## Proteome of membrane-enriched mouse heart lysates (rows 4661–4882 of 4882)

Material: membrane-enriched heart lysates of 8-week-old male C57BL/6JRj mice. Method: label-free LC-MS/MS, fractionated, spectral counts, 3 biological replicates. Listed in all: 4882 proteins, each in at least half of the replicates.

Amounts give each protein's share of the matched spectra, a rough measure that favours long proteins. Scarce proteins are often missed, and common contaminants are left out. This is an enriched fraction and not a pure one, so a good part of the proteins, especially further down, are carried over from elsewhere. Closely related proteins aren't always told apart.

| Gene | Protein | Share (ppm) | Seen in | Known location |
| --- | --- | --- | --- | --- |
| Elp4 | Elongator complex protein 4 | 8.8 | 3/3 | cytoplasm and nucleus |
| Tfcp2 | Alpha-globin transcription factor CP2 | 8.8 | 3/3 | nucleus |
| Fads3 | Fatty acid desaturase 3 | 8.8 | 3/3 | endoplasmic reticulum |
| Cetn2 | Centrin-2 | 8.8 | 3/3 | cytoplasm and cytoskeleton |
| Ier3ip1 | Immediate early response 3-interacting protein 1 | 8.8 | 3/3 | endoplasmic reticulum |
| Kiaa0319l | Dyslexia-associated protein KIAA0319-like protein | 8.8 | 3/3 | cytoplasmic granule membrane and Golgi |
| Gtpbp2 | GTP-binding protein 2 | 8.8 | 3/3 |  |
| Mknk1 | MAP kinase-interacting serine/threonine-protein kinase 1 | 8.8 | 3/3 |  |
| Nudt9 | ADP-ribose pyrophosphatase, mitochondrial | 8.8 | 3/3 | mitochondrion |
| Pde5a | cGMP-specific 3',5'-cyclic phosphodiesterase | 8.8 | 3/3 |  |
| Cnot7 | CCR4-NOT transcription complex subunit 7 | 8.8 | 3/3 | nucleus and cytoplasm |
| Dnajc21 | DnaJ homolog subfamily C member 21 | 8.8 | 3/3 | cytoplasm and nucleus |
| Rbm28 | RNA-binding protein 28 | 8.8 | 3/3 | nucleus and nucleolus |
| Rspry1 | RING finger and SPRY domain-containing protein 1 | 8.8 | 3/3 | secreted |
| Ca8 | Carbonic anhydrase-related protein | 8.8 | 3/3 |  |
| Tyw1 | S-adenosyl-L-methionine-dependent tRNA 4-demethylwyosine synthase TYW1 | 8.8 | 3/3 |  |
| Kiaa1671 | Uncharacterized protein KIAA1671 | 8.8 | 3/3 |  |
| Dnajc17 | DnaJ homolog subfamily C member 17 | 8.8 | 3/3 | cytoplasm and nucleus |
| Stk10 | Serine/threonine-protein kinase 10 | 8.8 | 3/3 | cell membrane |
| B3glct | Beta-1,3-glucosyltransferase | 8.8 | 3/3 | endoplasmic reticulum |
| Cd1d1/Cd1d2 | Antigen-presenting glycoprotein CD1d1 | 8.8 | 3/3 | cell membrane and endosome membrane |
| Pip5k1a | Phosphatidylinositol 4-phosphate 5-kinase type-1 alpha | 8.8 | 3/3 | cell membrane and cytoplasm |
| Igf1r | Insulin-like growth factor 1 receptor | 8.8 | 3/3 | cell membrane |
| Chuk | Inhibitor of nuclear factor kappa-B kinase subunit alpha | 8.8 | 3/3 | cytoplasm and nucleus |
| Kdm1a | Lysine-specific histone demethylase 1A | 8.8 | 3/3 | nucleus and chromosome |
| Synm | Synemin | 8.6 | 2/3 | cytoplasm and cytoskeleton |
| Gigyf2 | GRB10-interacting GYF protein 2 | 8.6 | 2/3 |  |
| Ltf | Lactotransferrin | 8.6 | 2/3 | secreted and cytoplasmic granule |
| Sh3bp1 | SH3 domain-binding protein 1 | 8.6 | 2/3 | cell projection and cell junction |
| Arrb2 | Beta-arrestin-2 | 8.6 | 2/3 | cytoplasm and nucleus |
| Pde6d | Retinal rod rhodopsin-sensitive cGMP 3',5'-cyclic phosphodiesterase subunit delta | 8.6 | 2/3 | cytoplasm and cytosol |
| Mrm2 | rRNA methyltransferase 2, mitochondrial | 8.6 | 2/3 | mitochondrion |
| Mkrn2 | E3 ubiquitin-protein ligase makorin-2 | 8.6 | 2/3 | cytoplasm and nucleus |
| Elp2 | Elongator complex protein 2 | 8.6 | 2/3 | cytoplasm and nucleus |
| Gimap1 | GTPase IMAP family member 1 | 8.6 | 2/3 | endoplasmic reticulum and Golgi |
| Fgf13 | Fibroblast growth factor 13 | 8.6 | 2/3 | cell projection and filopodium |
| Ncbp1 | Nuclear cap-binding protein subunit 1 | 8.6 | 2/3 | nucleus and cytoplasm |
| Myo1g | Unconventional myosin-Ig | 8.6 | 2/3 | cell membrane and cell projection |
| Ralgapa1 | Ral GTPase-activating protein subunit alpha-1 | 8.6 | 2/3 | cytoplasm and nucleus |
| Aldh1a2 | Retinal dehydrogenase 2 | 8.6 | 2/3 | cytoplasm |
| Lsm7 | U6 snRNA-associated Sm-like protein LSm7 | 8.6 | 2/3 | nucleus |
| Chm | Rab proteins geranylgeranyltransferase component A 1 | 8.6 | 2/3 | cytoplasm and cytosol |
| Ces2c/Ces2a/Ces2e/… | Acylcarnitine hydrolase | 8.6 | 2/3 | microsome and endoplasmic reticulum |
| Nup37 | Nucleoporin Nup37 | 8.6 | 2/3 | chromosome and centromere |
| Ccdc186 | Coiled-coil domain-containing protein 186 | 8.6 | 2/3 |  |
| Pigl | N-acetylglucosaminyl-phosphatidylinositol de-N-acetylase | 8.6 | 2/3 | endoplasmic reticulum |
| Armc8 | Armadillo repeat-containing protein 8 | 8.4 | 2/3 | nucleus and cytoplasm |
| Gca | Grancalcin | 8.4 | 2/3 | cytoplasm and cytoplasmic granule membrane |
| Cyp2u1 | Cytochrome P450 2U1 | 8.4 | 2/3 | endoplasmic reticulum and microsome membrane |
| Ctbp2 | C-terminal-binding protein 2 | 8.4 | 2/3 | nucleus and synapse |
| Eif4e2 | Eukaryotic translation initiation factor 4E type 2 | 8.4 | 2/3 | cytoplasm and p-body |
| Cpsf1 | Cleavage and polyadenylation specificity factor subunit 1 | 8.4 | 2/3 | nucleus and nucleoplasm |
| Gata4 | Transcription factor GATA-4 | 8.4 | 2/3 | nucleus |
| Smndc1 | Survival of motor neuron-related-splicing factor 30 | 8.4 | 2/3 | nucleus and cajal body |
| Rprd1a | Regulation of nuclear pre-mRNA domain-containing protein 1A | 8.4 | 2/3 | nucleus |
| Rer1 | Protein RER1 | 8.4 | 2/3 | Golgi |
| Chac2 | Putative glutathione-specific gamma-glutamylcyclotransferase 2 | 8.4 | 2/3 | cytoplasm and cytosol |
| Cdc34 | Ubiquitin-conjugating enzyme E2 R1 | 8.4 | 2/3 | cytoplasm and nucleus |
| Babam1 | BRISC and BRCA1-A complex member 1 | 8.4 | 2/3 | cytoplasm and nucleus |
| Iws1 | Protein IWS1 homolog | 8.4 | 2/3 | nucleus |
| Sipa1l1 | Signal-induced proliferation-associated 1-like protein 1 | 8.4 | 2/3 | cytoplasm and cytoskeleton |
| Mtmr1 | Phosphatidylinositol-3-phosphate phosphatase MTMR1 | 8.4 | 2/3 | cell membrane and cytoplasm |
| Sra1 | Steroid receptor RNA activator 1 | 8.4 | 2/3 | nucleus and cytoplasm |
| Adcy5 | Adenylate cyclase type 5 | 8.4 | 2/3 | cell membrane and cell projection |
| Pls1 | Plastin-1 | 8.4 | 2/3 | cytoplasm and cell projection |
| Alg11 | GDP-Man:Man(3)GlcNAc(2)-PP-Dol alpha-1,2-mannosyltransferase | 8.4 | 2/3 | endoplasmic reticulum |
| Rab6b | Ras-related protein Rab-6B | 8.4 | 2/3 | Golgi and endoplasmic reticulum |
| Ipo11 | Importin-11 | 8.4 | 2/3 | cytoplasm and nucleus |
| Tfip11 | Tuftelin-interacting protein 11 | 8.2 | 2/3 | cytoplasm and nucleus |
| Wdfy3 | WD repeat and FYVE domain-containing protein 3 | 8.2 | 2/3 | nucleus and cytoplasm |
| Ocrl | Inositol polyphosphate 5-phosphatase OCRL | 8.2 | 2/3 | cytoplasmic vesicle and phagosome membrane |
| Gtpbp3 | 5-taurinomethyluridine-[tRNA] synthase subunit GTPB3, mitochondrial | 8.2 | 2/3 | mitochondrion |
| Rbm42 | RNA-binding protein 42 | 8.2 | 2/3 | nucleus and cytoplasm |
| Lsm14a | Protein LSM14 homolog A | 8.2 | 2/3 | cytoplasm and p-body |
| Ddx18 | ATP-dependent RNA helicase DDX18 | 8.2 | 2/3 | nucleus and nucleolus |
| Fam185a | Protein FAM185A | 8.2 | 2/3 |  |
| Ncbp3 | Nuclear cap-binding protein subunit 3 | 8.2 | 2/3 | nucleus and cytoplasm |
| Mapkap1 | Target of rapamycin complex 2 subunit MAPKAP1 | 8.2 | 2/3 | cell membrane and endoplasmic reticulum |
| Cdkal1 | Threonylcarbamoyladenosine tRNA methylthiotransferase | 8.2 | 2/3 | endoplasmic reticulum |
| Supt4h1b/Supt4h1a | Transcription elongation factor SPT4-B | 8.2 | 2/3 | nucleus |
| Smarcd2 | SWI/SNF-related matrix-associated actin-dependent regulator of chromatin subfamily D member 2 | 8.2 | 2/3 | nucleus |
| Casz1 | Zinc finger protein castor homolog 1 | 8.2 | 2/3 | nucleus |
| Josd2 | Josephin-2 | 8.2 | 2/3 | cytoplasm and cytosol |
| Pomgnt2 | Protein O-linked-mannose beta-1,4-N-acetylglucosaminyltransferase 2 | 8.2 | 2/3 | endoplasmic reticulum |
| Maea | E3 ubiquitin-protein transferase MAEA | 8.2 | 2/3 | cytoplasm and nucleus |
| Ppp2r5b | Serine/threonine-protein phosphatase 2A 56 kDa regulatory subunit beta isoform | 8.2 | 2/3 | cytoplasm |
| Arsb | Arylsulfatase B | 8.2 | 2/3 | lysosome and cell surface |
| Esrra | Steroid hormone receptor ERR1 | 8.2 | 2/3 | nucleus and cytoplasm |
| Ppp1r21 | Protein phosphatase 1 regulatory subunit 21 | 8.2 | 2/3 | early endosome |
| Tspan9 | Tetraspanin-9 | 7.4 | 2/3 | membrane |
| Gap43 | Neuromodulin | 7.4 | 2/3 | cell membrane and cell projection |
| Srek1 | Splicing regulatory glutamine/lysine-rich protein 1 | 7.4 | 2/3 | nucleus |
| Irf2bp1 | Interferon regulatory factor 2-binding protein 1 | 7.4 | 2/3 | nucleus |
| Clns1a | Methylosome subunit pICln | 7.4 | 2/3 | cytoplasm and cytosol |
| Ralgapa2 | Ral GTPase-activating protein subunit alpha-2 | 7.4 | 2/3 | cytoplasm |
| Nrbp2 | Nuclear receptor-binding protein 2 | 7.4 | 2/3 | cytoplasm |
| Ube2j1 | Ubiquitin-conjugating enzyme E2 J1 | 7.4 | 2/3 | endoplasmic reticulum |
| Tmub1 | Transmembrane and ubiquitin-like domain-containing protein 1 | 7.4 | 2/3 | membrane and postsynaptic cell membrane |
| Rnf141 | RING finger protein 141 | 7.4 | 2/3 | membrane |
| Mtatp6 | ATP synthase F(0) complex subunit a | 7.2 | 2/3 | mitochondrion |
| Dus3l | tRNA-dihydrouridine(47) synthase [NAD(P)(+)]-like | 7.2 | 2/3 |  |
| Pla2g7 | Platelet-activating factor acetylhydrolase | 7.2 | 2/3 | secreted and extracellular space |
| Tango6 | Transport and Golgi organization protein 6 homolog | 7.2 | 2/3 | membrane |
| Slc39a14 | Metal cation symporter ZIP14 | 7.2 | 2/3 | cell membrane and apical cell membrane |
| Kif21a | Kinesin-like protein KIF21A | 7.2 | 2/3 | cytoplasm and cytoskeleton |
| Abhd17b | Alpha/beta hydrolase domain-containing protein 17B | 7.2 | 2/3 | cell membrane and recycling endosome membrane |
| Las1l | Ribosomal biogenesis protein LAS1L | 7.2 | 2/3 | nucleus and nucleolus |
| Derl1 | Derlin-1 | 7.2 | 2/3 | endoplasmic reticulum |
| St7 | Suppressor of tumorigenicity 7 protein | 7 | 2/3 | membrane |
| Atp6v1g1 | V-type proton ATPase subunit G 1 | 7 | 2/3 | apical cell membrane |
| Rangrf | Ran guanine nucleotide release factor | 7 | 2/3 | nucleus and cytoplasm |
| Ecd | Protein ecdysoneless homolog | 7 | 2/3 | cytoplasm and nucleus |
| Lyrm1 | LYR motif-containing protein 1 | 7 | 2/3 |  |
| Tinagl1 | Tubulointerstitial nephritis antigen-like | 7 | 2/3 | secreted |
| Rnf40 | E3 ubiquitin-protein ligase BRE1B | 7 | 2/3 | nucleus |
| Slco3a1 | Solute carrier organic anion transporter family member 3A1 | 7 | 2/3 | basolateral cell membrane and apical cell membrane |
| Abtb2 | Ankyrin repeat and BTB/POZ domain-containing protein 2 | 7 | 2/3 |  |
| Nol8 | Nucleolar protein 8 | 7 | 2/3 | nucleus and nucleolus |
| Gtpbp6 | Putative GTP-binding protein 6 | 7 | 2/3 |  |
| Parm1 | Prostate androgen-regulated mucin-like protein 1 homolog | 7 | 2/3 | cell membrane and Golgi |
| Utp15 | U3 small nucleolar RNA-associated protein 15 homolog | 6.8 | 3/3 | nucleus and nucleolus |
| Clec1a | C-type lectin domain family 1 member A | 6.8 | 3/3 | membrane |
| Ptk7 | Inactive tyrosine-protein kinase 7 | 6.8 | 3/3 | membrane and cell junction |
| Rnf214 | RING finger protein 214 | 6.8 | 3/3 |  |
| Bccip | BRCA2 and CDKN1A-interacting protein | 6.8 | 3/3 | nucleus and cytoplasm |
| Pxmp4 | Peroxisomal membrane protein 4 | 6.8 | 3/3 | peroxisome |
| C1s1 | Complement C1s-1 subcomponent | 6.8 | 3/3 | secreted and cell surface |
| Gle1 | mRNA export factor GLE1 | 6.8 | 3/3 | nucleus and cytoplasm |
| Purg | Purine-rich element-binding protein gamma | 6.8 | 3/3 | nucleus |
| Ccdc9 | Coiled-coil domain-containing protein 9 | 6.8 | 3/3 |  |
| Hdac10 | Polyamine deacetylase HDAC10 | 6.8 | 3/3 | cytoplasm and nucleus |
| Abhd17c/Abhd17a | Alpha/beta hydrolase domain-containing protein 17C | 6.8 | 3/3 | recycling endosome membrane and cell projection |
| Mapk8 | Mitogen-activated protein kinase 8 | 6.8 | 3/3 | cytoplasm and nucleus |
| Tp53rkb | EKC/KEOPS complex subunit Tp53rkb | 6.8 | 3/3 | nucleus |
| Kcnd2 | A-type voltage-gated potassium channel KCND2 | 6.8 | 3/3 | cell membrane and cell projection |
| Snupn | Snurportin-1 | 6.8 | 3/3 | nucleus and cytoplasm |
| Nipbl | Nipped-B-like protein | 6.8 | 3/3 | nucleus and chromosome |
| Rab2b | Ras-related protein Rab-2B | 6.8 | 3/3 | cell membrane and endoplasmic reticulum |
| Patl1 | Protein PAT1 homolog 1 | 6.8 | 3/3 | cytoplasm and p-body |
| Hgfac | Hepatocyte growth factor activator serine protease | 6.8 | 3/3 | secreted |
| Il10rb | Interleukin-10 receptor subunit beta | 6.8 | 3/3 | membrane |
| Asb11 | Ankyrin repeat and SOCS box protein 11 | 6.8 | 3/3 | endoplasmic reticulum |
| Smpdl3b | Acid sphingomyelinase-like phosphodiesterase 3b | 6.8 | 3/3 | secreted and cell membrane |
| Fmr1 | Fragile X messenger ribonucleoprotein 1 | 6.8 | 3/3 | cytoplasm and cytoplasmic ribonucleoprotein granule |
| Pcnp | PEST proteolytic signal-containing nuclear protein | 6.8 | 3/3 | nucleus |
| Csnk2a2 | Casein kinase II subunit alpha' | 6.8 | 3/3 | nucleus and cytoplasm |
| Extl1 | Exostosin-like 1 | 6.8 | 3/3 | endoplasmic reticulum |
| Rmc1 | Regulator of MON1-CCZ1 complex | 6.8 | 3/3 | lysosome and late endosome membrane |
| Lsmem1 | Leucine-rich single-pass membrane protein 1 | 6.8 | 3/3 | membrane |
| Lipt2 | Octanoyl-[acyl-carrier-protein]:protein N-octanoyltransferase LIPT2, mitochondrial | 6.8 | 3/3 | mitochondrion |
| P01801 | Ig heavy chain V-III region J606 | 6.8 | 3/3 |  |
| Jund | Transcription factor JunD | 6.8 | 3/3 | nucleus |
| Ankrd44 | Serine/threonine-protein phosphatase 6 regulatory ankyrin repeat subunit B | 6.8 | 3/3 |  |
| Mt1 | Metallothionein-1 | 6.8 | 3/3 |  |
| Igsf1 | Immunoglobulin superfamily member 1 | 6.8 | 3/3 | membrane and secreted |
| Uprt | Uracil phosphoribosyltransferase homolog | 6.8 | 3/3 | cytoplasm and nucleus |
| Tspan15 | Tetraspanin-15 | 6.6 | 2/3 | cell membrane and late endosome membrane |
| Abca8a | ABC-type organic anion transporter ABCA8A | 6.6 | 2/3 | cell membrane and basolateral cell membrane |
| Tnrc6b | Trinucleotide repeat-containing gene 6B protein | 6.6 | 2/3 | cytoplasm and p-body |
| Lrrc7 | Leucine-rich repeat-containing protein 7 | 6.6 | 2/3 | cytoplasm and postsynaptic density |
| Rusf1 | RUS family member 1 | 6.6 | 2/3 | membrane |
| Loxl1 | Lysyl oxidase homolog 1 | 6.6 | 2/3 | secreted and extracellular space |
| Trpm7/Trpm6 | Transient receptor potential cation channel subfamily M member 7 | 6.6 | 2/3 | cell membrane and cytoplasmic vesicle membrane |
| Prpf38a | Pre-mRNA-splicing factor 38A | 6.6 | 2/3 | nucleus |
| Cyp2b10 | Cytochrome P450 2B10 | 6.6 | 2/3 | endoplasmic reticulum and microsome membrane |
| Pcid2 | PCI domain-containing protein 2 | 6.6 | 2/3 | cytoplasm and nucleus |
| Stmn1 | Stathmin | 6.6 | 2/3 | cytoplasm and cytoskeleton |
| Vma21 | Vacuolar ATPase assembly integral membrane protein Vma21 | 6.6 | 2/3 | endoplasmic reticulum and cytoplasmic vesicle |
| Gtf2f1 | General transcription factor IIF subunit 1 | 6.6 | 2/3 | nucleus |
| Ctdnep1 | CTD nuclear envelope phosphatase 1 | 6.6 | 2/3 | endoplasmic reticulum and nucleus |
| Smchd1 | Structural maintenance of chromosomes flexible hinge domain-containing protein 1 | 6.6 | 2/3 | chromosome |
| Mtrf1 | Peptide chain release factor 1, mitochondrial | 6.6 | 2/3 | mitochondrion |
| Dnase1l1 | Deoxyribonuclease-1-like 1 | 6.6 | 2/3 | endoplasmic reticulum |
| Kcnj2 | Inward rectifier potassium channel 2 | 6.6 | 2/3 | cell membrane and sarcolemma |
| P01660 | Ig kappa chain V-III region PC 3741/TEPC 111 | 6.6 | 2/3 |  |
| Pld3 | 5'-3' exonuclease PLD3 | 6.6 | 2/3 | endoplasmic reticulum and lysosome |
| Trpv4 | Transient receptor potential cation channel subfamily V member 4 | 6.6 | 2/3 | cell membrane and apical cell membrane |
| Nefm | Neurofilament medium polypeptide | 6.6 | 2/3 | cytoplasm and cytoskeleton |
| Pcdh12 | Protocadherin-12 | 6.6 | 2/3 | cell membrane and cell junction |
| Ing5/Ing4 | Inhibitor of growth protein 5 | 6.6 | 2/3 | nucleus and chromosome |
| P18528 | Ig heavy chain V region 6.96 | 6.6 | 2/3 |  |
| Cuedc2 | CUE domain-containing protein 2 | 6.6 | 2/3 | cytoplasm and nucleus |
| Rnf11 | RING finger protein 11 | 6.6 | 2/3 | early endosome and recycling endosome |
| Rnmt | mRNA cap guanine-N(7) methyltransferase | 6.6 | 2/3 | nucleus |
| Rgs10 | Regulator of G-protein signaling 10 | 6.6 | 2/3 | cytoplasm and cytosol |
| Mid1ip1 | Mid1-interacting protein 1 | 6.6 | 2/3 | nucleus and cytoplasm |
| Osbp2 | Oxysterol-binding protein 2 | 6.4 | 2/3 | membrane and cytoplasmic vesicle |
| P01631 | Ig kappa chain V-II region 26-10 | 6.4 | 2/3 |  |
| Arf2 | ADP-ribosylation factor 2 | 6.4 | 2/3 | Golgi |
| P01806 | Ig heavy chain V region 441 | 6.4 | 2/3 |  |
| Bloc1s4 | Biogenesis of lysosome-related organelles complex 1 subunit 4 | 6.4 | 2/3 | cytoplasm |
| Nf1 | Neurofibromin | 6.4 | 2/3 | nucleus and nucleolus |
| Pcdhga4 | Protocadherin gamma-A4 | 6.4 | 2/3 | cell membrane |
| Kcnh2 | Voltage-gated inwardly rectifying potassium channel KCNH2 | 6.4 | 2/3 | cell membrane |
| Padi2 | Protein-arginine deiminase type-2 | 6.4 | 2/3 | cytoplasm |
| Arid1a | AT-rich interactive domain-containing protein 1A | 6.4 | 2/3 | nucleus |
| Fbxo3 | F-box only protein 3 | 6.4 | 2/3 | nucleus |
| Ube2f | NEDD8-conjugating enzyme UBE2F | 6.4 | 2/3 |  |
| Gpr89 | Golgi pH regulator | 6.4 | 2/3 | Golgi |
| Lage3 | EKC/KEOPS complex subunit Lage3 | 6.4 | 2/3 | cytoplasm and nucleus |
| Slc35b2 | Adenosine 3'-phospho 5'-phosphosulfate transporter 1 | 6.2 | 2/3 | Golgi |
| Piezo1 | Piezo-type mechanosensitive ion channel component 1 | 6.2 | 2/3 | endoplasmic reticulum and cell membrane |
| Tbxas1 | Thromboxane-A synthase | 6.2 | 2/3 | endoplasmic reticulum |
| Mtmr12 | Myotubularin-related protein 12 | 6.2 | 2/3 | cytoplasm and sarcoplasmic reticulum |
| Eppk1 | Epiplakin | 6.2 | 2/3 | cytoplasm and cytoskeleton |
| Slc4a7 | Sodium bicarbonate cotransporter 3 | 6.2 | 2/3 | basolateral cell membrane and apical cell membrane |
| Safb2 | Scaffold attachment factor B2 | 6.2 | 2/3 | cytoplasm and nucleus |
| Eln | Elastin | 6.2 | 2/3 | secreted and extracellular space |
| Tsc22d3 | TSC22 domain family protein 3 | 6.2 | 2/3 | cytoplasm and nucleus |
| Epm2a | Laforin | 6.2 | 2/3 | cytoplasm and endoplasmic reticulum |
| Dpt | Dermatopontin | 6.2 | 2/3 | secreted and extracellular space |
| Map1a | Microtubule-associated protein 1A | 6.2 | 2/3 | cytoplasm and cytoskeleton |
| Rfc4 | Replication factor C subunit 4 | 6.2 | 2/3 | nucleus |
| Tcaf2 | TRPM8 channel-associated factor 2 | 6.2 | 2/3 | cell membrane |
| Pip4k2c | Phosphatidylinositol 5-phosphate 4-kinase type-2 gamma | 6.2 | 2/3 | endoplasmic reticulum and cytoplasm |
| Pusl1 | tRNA pseudouridine synthase-like 1 | 6.2 | 2/3 |  |
| Ankib1 | Ankyrin repeat and IBR domain-containing protein 1 | 6.2 | 2/3 |  |
| Dnmt3a | DNA (cytosine-5)-methyltransferase 3A | 6.2 | 2/3 | nucleus and chromosome |
| Cd44 | CD44 antigen | 6.2 | 2/3 | cell membrane and cell projection |
| Igfbp5 | Insulin-like growth factor-binding protein 5 | 6.2 | 2/3 | secreted and cytoplasm |
| Gstt2 | Glutathione S-transferase theta-2 | 6.2 | 2/3 | cytoplasm and cytosol |
| Rabac1 | Prenylated Rab acceptor protein 1 | 6.2 | 2/3 | cell membrane and cytoplasm |